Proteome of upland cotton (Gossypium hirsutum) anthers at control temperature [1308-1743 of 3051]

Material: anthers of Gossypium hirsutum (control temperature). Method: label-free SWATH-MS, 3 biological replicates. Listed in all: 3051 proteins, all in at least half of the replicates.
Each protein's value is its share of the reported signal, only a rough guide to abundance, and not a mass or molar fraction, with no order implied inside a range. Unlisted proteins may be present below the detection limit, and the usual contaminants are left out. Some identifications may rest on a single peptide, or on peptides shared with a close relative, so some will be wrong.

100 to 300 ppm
* A0A1U8IPV1
* A0A1U8KLB2
* A0A1U8PNH1
* Lactoylglutathione lyase (LOC107891656)
* Diacylglycerol kinase (LOC107894122)
* Protein ABHD11 (LOC107899254)
* Sulfotransferase (LOC107902197)
* Glycine-rich protein (LOC107903864)
* Dicarboxylate transporter 2.1, chloroplastic (LOC107908941)
* 26S proteasome non-ATPase regulatory subunit 8 homolog A (LOC107909070)
* V-type proton ATPase subunit C (LOC107911742)
* 26S proteasome regulatory subunit 4 homolog B (LOC107913586)
* Eukaryotic translation initiation factor 6 (LOC107915784)
* procollagen-proline 4-dioxygenase (LOC107916112)
* Fimbrin-1 isoform X1 (LOC107917821)
* Dynamin-related protein 1E (LOC107920072)
* Vacuolar protein sorting-associated protein 53 A-like (LOC107920334)
* Dynamin-related protein 1C (LOC107922262)
* CAAX prenyl protease (LOC107924227)
* Protein transport protein SEC13 homolog B (LOC107924493)
* Eukaryotic translation initiation factor 3 subunit A (LOC107927259)
* Vacuolar-sorting receptor 3 isoform X2 (LOC107928919)
* Glyoxylate/hydroxypyruvate reductase HPR3 (LOC107929297)
* H(+)-exporting diphosphatase (LOC107930386)
* UDP-glucuronate decarboxylase (LOC107938200)
* UTP-monosaccharide-1-phosphate uridylyltransferase (LOC107938693)
* Tryptophan synthase alpha chain isoform X2 (LOC107940215)
* ubiquitinyl hydrolase 1 (LOC107941977)
* Anther-specific protein LAT52 (LOC107942900)
* RNA-binding protein Y14 (LOC107945095)
* Ras-related protein RABD1 (LOC107945199)
* GDSL esterase/lipase CPRD49 (LOC107948585)
* Succinate dehydrogenase subunit 6, mitochondrial (LOC107949052)
* 40S ribosomal protein S6 (LOC107949142)
* Autophagy-related protein 23 (LOC107950320)
* ATP-dependent 6-phosphofructokinase (LOC107951697)
* Activator of 90 kDa heat shock protein ATPase homolog (LOC107952833)
* UPF0426 protein At1g28150, chloroplastic (LOC107953545)
* Exportin-2 (LOC107955827)
* sulfate adenylyltransferase (LOC107958236)
* 40S ribosomal protein S3-2-like (LOC107958777)
* Trafficking protein particle complex subunit (LOC107958927)
* Small ribosomal subunit protein cS22 (LOC107959531)
* 2-oxoglutarate dehydrogenase, mitochondrial (LOC107959879)
* Phosphoglycolate phosphatase (LOC107963736)
* Replication factor C subunit 2 (LOC107963759)
* U5HTS8

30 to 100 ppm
* 14-3-3-like protein (14-3-3L)
* A0A1U8HH53
* A0A1U8HQF7
* A0A1U8HTD0
* A0A1U8HV66
* A0A1U8I902
* A0A1U8IAI8
* A0A1U8IP17
* A0A1U8IPH7
* A0A1U8IPQ9
* A0A1U8J3S6
* A0A1U8JFD4
* A0A1U8JGV1
* A0A1U8JUA1
* A0A1U8K3B9
* A0A1U8K8P7
* A0A1U8KRA6
* A0A1U8L3R4
* A0A1U8L9J4
* A0A1U8LDG1
* A0A1U8LGK2
* A0A1U8LGS3
* A0A1U8LWE1
* A0A1U8M168
* A0A1U8M8M0
* A0A1U8MJ84
* A0A1U8MWW2
* A0A1U8N331
* A0A1U8N461
* A0A1U8N4K6
* A0A1U8N722
* A0A1U8NCE4
* A0A1U8NCZ6
* A0A1U8NKG7
* A0A1U8NKP2
* A0A1U8NPJ2
* A0A1U8P6Z6
* A0A1U8P7U7
* A0A1U8P8J5
* A0A1U8PS10
* A0A1U8PTY1
* cinnamyl-alcohol dehydrogenase (CAD5)
* Cytochrome c oxidase subunit 2 (cox2)
* Alpha-1,4 glucan phosphorylase (D2D337)
* Non-specific lipid-transfer protein (FSltp1)
* Adenylyl cyclase-associated protein (GhCAP)
* Peroxidase (I3NMW7)
* Ribonuclease (LOC107886182)
* 1-aminocyclopropane-1-carboxylate oxidase homolog 4 (LOC107886276)
* Mitochondrial import receptor subunit TOM20 (LOC107886464)
* ATP citrate synthase (LOC107886475)
* Ubiquitin thioesterase (LOC107886728)
* Alanine--tRNA ligase (LOC107886828)
* Thioredoxin H2 (LOC107886857)
* Glutathione reductase (LOC107887195)
* Aconitate hydratase (LOC107887413)
* Transmembrane 9 superfamily member (LOC107888422)
* DNA repair RAD52-like protein 2, chloroplastic isoform X1 (LOC107888517)
* Alpha-1,4 glucan phosphorylase (LOC107888550)
* Chaperone protein ClpB3, chloroplastic (LOC107888555)
* Electron transfer flavoprotein subunit beta (LOC107888863)
* Protein argonaute 5 (LOC107889086)
* Topless-related protein 1 isoform X2 (LOC107889147)
* Protein STRICTOSIDINE SYNTHASE-LIKE 3 (LOC107889232)
* Small ribosomal subunit protein uS5 (LOC107889330)
* Arginine biosynthesis bifunctional protein ArgJ, chloroplastic (LOC107889708)
* Protein transport protein SEC23 (LOC107890510)
* Cell division cycle protein 48 homolog (LOC107891143)
* PI-PLC X domain-containing protein At5g67130 isoform X1 (LOC107892007)
* 40S ribosomal protein S17 (LOC107892121)
* Glyceraldehyde-3-phosphate dehydrogenase (LOC107892188)
* Thioredoxin H2 (LOC107892347)
* 5-methyltetrahydropteroyltriglutamate--homocysteine S-methyltransferase (LOC107893151)
* AP complex subunit sigma (LOC107893318)
* ATP-dependent zinc metalloprotease FTSH 4, mitochondrial (LOC107893400)
* Acyl-coenzyme A oxidase 4, peroxisomal (LOC107893796)
* Dynamin-related protein 5A (LOC107893959)
* L-arabinokinase (LOC107894141)
* Binding partner of ACD11 1 (LOC107894220)
* Uridine 5'-monophosphate synthase (LOC107895284)
* Universal stress protein PHOS32 (LOC107895299)
* Proteasome subunit alpha type (LOC107895982)
* Chaperonin 60 subunit beta 2, chloroplastic isoform X1 (LOC107896231)
* Sorting nexin 1 (LOC107896333)
* Phospho-2-dehydro-3-deoxyheptonate aldolase (LOC107896529)
* Shikimate O-hydroxycinnamoyltransferase (LOC107896899)
* Glyceraldehyde-3-phosphate dehydrogenase (LOC107897036)
* Exocyst complex component SEC6 (LOC107897327)
* Probable mitochondrial saccharopine dehydrogenase-like oxidoreductase At5g39410 (LOC107897376)
* RAN GTPase-activating protein 2 (LOC107897691)
* Peptidyl-prolyl cis-trans isomerase (LOC107898587)
* GTP cyclohydrolase II (LOC107898789)
* 60S ribosomal protein L4 (LOC107898817)
* Thioredoxin 1 (LOC107898951)
* Syntaxin-121 (LOC107899409)
* Fructose-bisphosphate aldolase (LOC107899428)
* Protoporphyrinogen oxidase (LOC107899705)
* Uncharacterized protein (LOC107899733)
* Temperature-induced lipocalin-1 (LOC107900483)
* HECT-type E3 ubiquitin transferase (LOC107900609)
* Autophagy-related protein 3 (LOC107900819)
* Profilin (LOC107901159)
* 14-3-3 protein 7 (LOC107901460)
* Esterase YitV (LOC107901547)
* 40S ribosomal protein S12 (LOC107901582)
* 2-C-methyl-D-erythritol 4-phosphate cytidylyltransferase (LOC107901766)
* beta-glucosidase (LOC107901787)
* Survival of motor neuron-related-splicing factor 30 (LOC107902055)
* Fructose-bisphosphate aldolase (LOC107903807)
* Obg-like ATPase 1 (LOC107903835)
* Peptide-N4-(N-acetyl-beta- glucosaminyl)asparagine amidase A (LOC107903837)
* Signal recognition particle subunit SRP72 (LOC107903902)
* Dirigent protein (LOC107904328)
* DnaJ protein homolog (LOC107904379)
* Beta-glucosidase BoGH3B (LOC107904388)
* Translation initiation factor eIF2B subunit beta (LOC107904422)
* Transmembrane protein 120 homolog isoform X2 (LOC107904538)
* tripeptidyl-peptidase II (LOC107904614)
* Outer envelope protein 64, chloroplastic (LOC107904681)
* SH3 domain-containing protein 1 (LOC107904866)
* Cytochrome c oxidase subunit 6b-1 (LOC107905088)
* protein-serine/threonine phosphatase (LOC107905130)
* Outer envelope pore protein 24A, chloroplastic (LOC107905415)
* Uncharacterized protein At4g28440 (LOC107905806)
* 60S ribosomal protein L28-1 (LOC107906123)
* 60S ribosomal protein L30 (LOC107906197)
* alpha-glucosidase (LOC107906321)
* Pleiotropic drug resistance protein 1 (LOC107906466)
* Glyoxylate/hydroxypyruvate/pyruvate reductase 2KGR (LOC107906523)
* Ras-related protein Rab11C (LOC107906582)
* Large ribosomal subunit protein bL9c (LOC107906638)
* Transcription factor Pur-alpha 1 (LOC107907528)
* Glutathione reductase (LOC107908477)
* 60S ribosomal protein L24 (LOC107908728)
* Mitotic checkpoint protein BUB3.2 isoform X1 (LOC107908844)
* Ubiquinol oxidase (LOC107908962)
* 5-oxoprolinase-like (LOC107909008)
* protein-disulfide reductase (LOC107909674)
* non-specific serine/threonine protein kinase (LOC107910224)
* Peroxidase (LOC107910290)
* Uncharacterized protein isoform X1 (LOC107910305)
* Glucosidase II subunit alpha (LOC107911691)
* UDP-glucose 6-dehydrogenase (LOC107911831)
* Cytochrome P450 family protein (LOC107911892)
* Small ribosomal subunit protein uS5 (LOC107912119)
* mannan endo-1,4-beta-mannosidase (LOC107912288)
* protein disulfide-isomerase (LOC107912624)
* Uncharacterized protein (LOC107912776)
* glucose-6-phosphate 1-epimerase (LOC107913084)
* Gamma carbonic anhydrase 1, mitochondrial (LOC107913086)
* DNA-binding protein DDB_G0278111 isoform X1 (LOC107913141)
* Protein TRI1 (LOC107913327)
* UDP-glucuronate decarboxylase (LOC107913632)
* Uncharacterized protein isoform X2 (LOC107913678)
* Bifunctional aspartate aminotransferase and glutamate/aspartate-prephenate aminotransferase (LOC107913684)
* Mitochondrial phosphate carrier protein 3, mitochondrial (LOC107914011)
* 3-isopropylmalate dehydrogenase (LOC107914151)
* Isocitrate dehydrogenase [NADP] (LOC107914238)
* Ras-related protein RABC1-like (LOC107914429)
* Vacuolar-sorting receptor 1 isoform X2 (LOC107914526)
* RAN GTPase-activating protein 1 (LOC107914639)
* Methylcrotonoyl-CoA carboxylase subunit alpha, mitochondrial (LOC107914801)
* Stem-specific protein TSJT1 (LOC107914889)
* Small ribosomal subunit protein eS1 (LOC107914996)
* Major pollen allergen Bet v 1-A (LOC107915089)
* Thioredoxin-like protein CITRX, chloroplastic (LOC107915285)
* 60S ribosomal protein L13 (LOC107915465)
* Uncharacterized protein isoform X1 (LOC107915840)
* Protein DMP2 (LOC107915913)
* 5-formyltetrahydrofolate cyclo-ligase (LOC107916295)
* LOW QUALITY PROTEIN: 60S ribosomal protein L27a-3 (LOC107916590)
* pyridoxal kinase (LOC107916660)
* Glycine-rich protein 2 (LOC107916754)
* Uncharacterized protein isoform X1 (LOC107917767)
* Probable voltage-gated potassium channel subunit beta (LOC107917780)
* rRNA 2'-O-methyltransferase fibrillarin 1 (LOC107917830)
* GrpE protein homolog (LOC107917858)
* Uncharacterized protein LOC107917859 (LOC107917859)
* Nuclear-pore anchor isoform X2 (LOC107917884)
* anthranilate synthase (LOC107918099)
* UPF0678 fatty acid-binding protein-like protein At1g79260 (LOC107918277)
* Non-specific lipid-transfer protein (LOC107918904)
* RRM domain-containing protein (LOC107919807)
* TOM1-like protein 1 (LOC107920152)
* Uncharacterized protein isoform X1 (LOC107920211)
* 26S proteasome non-ATPase regulatory subunit 11 homolog (LOC107920294)
* Sulfurtransferase (LOC107920340)
* 5'-deoxynucleotidase (LOC107920365)
* 14-3-3-like protein (LOC107920377)
* 40S ribosomal protein S8 (LOC107920570)
* Thioredoxin F-type, chloroplastic (LOC107920684)
* Golgi apparatus membrane protein TVP15 (LOC107920792)
* 40S ribosomal protein S13 (LOC107920890)
* Mitochondrial import inner membrane translocase subunit TIM50 (LOC107921018)
* non-reducing end alpha-L-arabinofuranosidase (LOC107921975)
* serine--tRNA ligase (LOC107922018)
* Uncharacterized protein (LOC107922065)
* Glucose-6-phosphate isomerase (LOC107922074)
* TBCC domain-containing protein 1 (LOC107922156)
* Aspartic proteinase-like (LOC107922162)
* Pentatricopeptide repeat-containing protein At1g80270, mitochondrial (LOC107922216)
* Peptidyl-prolyl cis-trans isomerase (LOC107922329)
* MFP1 attachment factor 1 (LOC107922546)
* Anamorsin homolog (LOC107922725)
* Thioredoxin reductase (LOC107923676)
* tripeptidyl-peptidase II (LOC107923906)
* Heat shock 70 kDa protein 17 (LOC107924006)
* DnaJ protein ERDJ3B (LOC107924125)
* SMP-30/Gluconolactonase/LRE-like region domain-containing protein (LOC107924137)
* DeSI-like protein At4g17486 (LOC107924547)
* protein disulfide-isomerase (LOC107924555)
* Binding partner of ACD11 1 (LOC107924626)
* TPR repeat-containing thioredoxin TDX (LOC107924667)
* acetyl-CoA C-acyltransferase (LOC107924670)
* Ubiquitin domain-containing protein DSK2a (LOC107925452)
* 60S acidic ribosomal protein P2A (LOC107925548)
* Phosphopantothenate--cysteine ligase 2 (LOC107925904)
* Villin-4 (LOC107926230)
* 40S ribosomal protein S8 (LOC107926334)
* Glucose-6-phosphate 1-dehydrogenase (LOC107926532)
* Proteasome subunit beta (LOC107926569)
* Quinolinate synthase, chloroplastic (LOC107926686)
* Cytochrome c oxidase subunit 5C (LOC107926847)
* dihydroxy-acid dehydratase (LOC107927784)
* Proteasome subunit beta (LOC107927786)
* Probable carboxylesterase 12 (LOC107927987)
* Eukaryotic translation initiation factor 2D isoform X1 (LOC107928356)
* Defective in cullin neddylation protein (LOC107928388)
* SKP1-like protein (LOC107928405)
* glutamate--tRNA ligase (LOC107928970)
* Serine/threonine-protein phosphatase (LOC107928977)
* Uncharacterized protein (LOC107929474)
* Vacuolar protein sorting-associated protein 2 homolog 1 (LOC107929946)
* FAD synthase (LOC107931242)
* Amine oxidase (LOC107931297)
* Aspartate aminotransferase (LOC107931350)
* inorganic diphosphatase (LOC107932167)
* actin (LOC107932458)
* Probable aspartyl aminopeptidase (LOC107932892)
* UMP-CMP kinase (LOC107933299)
* Plant intracellular Ras-group-related LRR protein 9 (LOC107933506)
* 1-deoxy-D-xylulose-5-phosphate reductoisomerase (LOC107933661)
* EKC/KEOPS complex subunit Tprkb (LOC107934109)
* 50S ribosomal subunit assembly factor BipA (LOC107934354)
* glucan endo-1,3-beta-D-glucosidase (LOC107934395)
* RNA helicase (LOC107934847)
* Thioredoxin M3, chloroplastic isoform X2 (LOC107934995)
* Protein TIC110, chloroplastic (LOC107935075)
* Nascent polypeptide-associated complex subunit alpha-like protein 1 (LOC107935483)
* Peptidase S9 prolyl oligopeptidase catalytic domain-containing protein (LOC107935595)
* phosphopyruvate hydratase (LOC107935612)
* DNA-binding protein DDB_G0278111 isoform X3 (LOC107935878)
* Ran-binding protein 1 homolog a (LOC107936067)
* Importin subunit alpha (LOC107936134)
* Malate dehydrogenase (LOC107936241)
* Heat shock protein 90-5, chloroplastic isoform X1 (LOC107936466)
* fructokinase (LOC107936631)
* Cell division cycle 5-like protein (LOC107936763)
* GDP-mannose 3,5-epimerase 2 (LOC107936906)
* Eukaryotic translation initiation factor 3 subunit M (LOC107937165)
* Chloroplastic import inner membrane translocase subunit HP30-2 (LOC107937272)
* 5-methyltetrahydropteroyltriglutamate--homocysteine S-methyltransferase (LOC107937302)
* 60S ribosomal protein L13 (LOC107937314)
* Transmembrane 9 superfamily member (LOC107938018)
* D-3-phosphoglycerate dehydrogenase (LOC107938153)
* Pyruvate dehydrogenase E1 component subunit beta (LOC107938475)
* 50S ribosomal protein L7/L12 (LOC107938483)
* Inosine-5'-monophosphate dehydrogenase (LOC107938614)
* Peroxisomal membrane protein PEX14 (LOC107939290)
* chitinase (LOC107939407)
* Aldehyde oxidase GLOX1 (LOC107939483)
* isoleucine--tRNA ligase (LOC107939671)
* Macrophage migration inhibitory factor homolog (LOC107939691)
* Probable ADP-ribosylation factor GTPase-activating protein AGD8 (LOC107939765)
* Programmed cell death protein 4 (LOC107940155)
* Nuclear pore protein (LOC107940523)
* Serpin-ZX (LOC107940684)
* Calmodulin (LOC107940778)
* Signal peptidase complex catalytic subunit SEC11 (LOC107940961)
* Protein SLOW GREEN 1, chloroplastic (LOC107941247)
* Phosphoribulokinase (LOC107941387)
* Beta-glucosidase BoGH3B isoform X1 (LOC107941931)
* Coiled-coil-helix-coiled-coil-helix domain-containing protein 10, mitochondrial isoform X1 (LOC107942388)
* 3-oxoacyl-[acyl-carrier-protein] synthase I, chloroplastic (LOC107942640)
* Pyruvate kinase (LOC107942729)
* U6 snRNA-associated Sm-like protein LSm8 (LOC107942751)
* Biotin carboxylase (LOC107942796)
* ATP-dependent (S)-NAD(P)H-hydrate dehydratase (LOC107942832)
* 26S proteasome non-ATPase regulatory subunit 1 homolog (LOC107942918)
* Oxysterol-binding protein-related protein 3A (LOC107943709)
* 60S ribosomal protein L13a-4 (LOC107943908)
* 60S acidic ribosomal protein P2-1 (LOC107943985)
* phosphoglucomutase (alpha-D-glucose-1,6-bisphosphate-dependent) (LOC107944052)
* cysteine desulfurase (LOC107944738)
* Isocitrate dehydrogenase [NAD] regulatory subunit 1, mitochondrial isoform X1 (LOC107945101)
* Mitochondrial fission 1 protein (LOC107945110)
* Elongation factor 1-gamma (LOC107945197)
* Ras-related protein RABA2a (LOC107945198)
* Probable acyl-activating enzyme 18, peroxisomal isoform X1 (LOC107945518)
* Palmitoyl-protein thioesterase 1 (LOC107945558)
* Protein SLOW GREEN 1, chloroplastic (LOC107945917)
* alpha-amylase (LOC107946418)
* phosphoenolpyruvate carboxylase (LOC107946467)
* beta-aspartyl-peptidase (LOC107946561)
* Glutathione peroxidase (LOC107947021)
* cysteine--tRNA ligase (LOC107947024)
* non-specific serine/threonine protein kinase (LOC107947067)
* MYG1 protein isoform X1 (LOC107947166)
* glutamate synthase (NADH) (LOC107947250)
* Rhodanese-like domain-containing protein 4, chloroplastic (LOC107948185)
* thioredoxin-dependent peroxiredoxin (LOC107948560)
* 28 kDa heat- and acid-stable phosphoprotein (LOC107948738)
* Probable uridine nucleosidase 2 isoform X1 (LOC107948972)
* phosphoribosylaminoimidazole carboxylase (LOC107949056)
* Chaperone protein dnaJ 10 isoform X1 (LOC107949098)
* Uncharacterized isomerase BH0283 (LOC107949172)
* UDP-glycosyltransferase 89B2 (LOC107949764)
* THO complex subunit 7A (LOC107950546)
* Ras-related protein RABH1b (LOC107950756)
* 40S ribosomal protein S11 (LOC107950790)
* Plant UBX domain-containing protein 10 (LOC107951184)
* Uncharacterized protein isoform X1 (LOC107951282)
* Late embryogenesis abundant protein LEA-2 subgroup domain-containing protein (LOC107951356)
* Small ribosomal subunit protein bS1c (LOC107951587)
* GLABRA2 expression modulator (LOC107951699)
* Cation/H(+) antiporter 19 (LOC107951978)
* Probable bifunctional methylthioribulose-1-phosphate dehydratase/enolase-phosphatase E1 (LOC107952099)
* aminocyclopropanecarboxylate oxidase (LOC107952577)
* Dolichyl-diphosphooligosaccharide--protein glycosyltransferase subunit 2 (LOC107952893)
* Ketol-acid reductoisomerase, chloroplastic (LOC107953339)
* Transmembrane 9 superfamily member (LOC107953422)
* Succinate dehydrogenase assembly factor 2, mitochondrial (LOC107953591)
* Glutathione peroxidase (LOC107953728)
* Stromal cell-derived factor 2-like protein (LOC107953747)
* Aspartate aminotransferase (LOC107953834)
* Glutathione S-transferase DHAR3, chloroplastic (LOC107953969)
* Glyoxylate/succinic semialdehyde reductase 1 (LOC107954014)
* ATP-dependent Clp protease proteolytic subunit (LOC107954366)
* non-specific serine/threonine protein kinase (LOC107954390)
* Elongation factor Ts, mitochondrial (LOC107954729)
* 14-3-3-like protein GF14 psi (LOC107954763)
* 6-phosphogluconate dehydrogenase, decarboxylating (LOC107954838)
* Tropinone reductase homolog At5g06060 (LOC107955135)
* 60S acidic ribosomal protein P0 (LOC107955164)
* Uncharacterized protein (LOC107955238)
* Glucan endo-1,3-beta-glucosidase (LOC107956903)
* Carbonic anhydrase (LOC107956979)
* T-complex protein 1 subunit epsilon (LOC107957231)
* RNA helicase (LOC107957248)
* LOW QUALITY PROTEIN: probable xyloglucan endotransglucosylase/hydrolase protein 21 (LOC107957271)
* NLR family CARD domain-containing protein 3 isoform X1 (LOC107957314)
* UPF0613 protein PB24D3.06c (LOC107957322)
* Floral homeotic protein PMADS 1-like (LOC107957589)
* GEM-like protein 1 (LOC107957801)
* Large ribosomal subunit protein mL53 (LOC107957864)
* pyridoxal 5'-phosphate synthase (glutamine hydrolyzing) (LOC107958060)
* Large ribosomal subunit protein uL4m (LOC107958294)
* Eukaryotic translation initiation factor isoform X1 (LOC107958684)
* Beta-galactosidase (LOC107959265)
* Basic leucine zipper and W2 domain-containing protein 2 (LOC107959401)
* Fructose-bisphosphate aldolase (LOC107959985)
* Uncharacterized protein At4g28440 (LOC107960076)
* Acetyltransferase component of pyruvate dehydrogenase complex (LOC107960303)
* phosphopantothenoylcysteine decarboxylase (LOC107960419)
* Ras-related protein RABA1c (LOC107960440)
* Agglutinin domain-containing protein (LOC107960610)
* Pectinesterase (LOC107961212)
* Adenylate kinase isoenzyme 6 homolog (LOC107961354)
* 60S ribosomal protein L5 isoform X2 (LOC107961561)
* Protein LSM12 homolog (LOC107961671)
* 3-oxoacyl-[acyl-carrier-protein] synthase I, chloroplastic (LOC107961795)
* pyruvate dehydrogenase (acetyl-transferring) (LOC107961821)
* glutathione-specific gamma-glutamylcyclotransferase (LOC107962505)
* Probable 3-hydroxyisobutyrate dehydrogenase-like 1, mitochondrial (LOC107962719)
* Alpha-aminoadipic semialdehyde synthase isoform X1 (LOC107962841)
* Translation machinery-associated protein 22 (LOC107962858)
* Glycine cleavage system P protein (LOC107962876)
* ATP-dependent Clp protease ATP-binding subunit CLPT2, chloroplastic (LOC107963657)
* Serine-rich adhesin for platelets (LOC107963675)
* ABC transporter B family member 25, mitochondrial (LOC107963818)
* 14-3-3-like protein D isoform X1 (LOC121202806)
* E2 ubiquitin-conjugating enzyme (LOC121209837)
* Profilin (PFN2)
* Profilin (Q7Y253)
* UDP-glucose 4,6-dehydratase (RHM3)
* Large ribosomal subunit protein uL14c (rpl14)
* Putative ribosomal protein L28 (rpl28)
* UDP-glucose 6-dehydrogenase (UGD3)
* UDP-glucose 6-dehydrogenase (UGD4)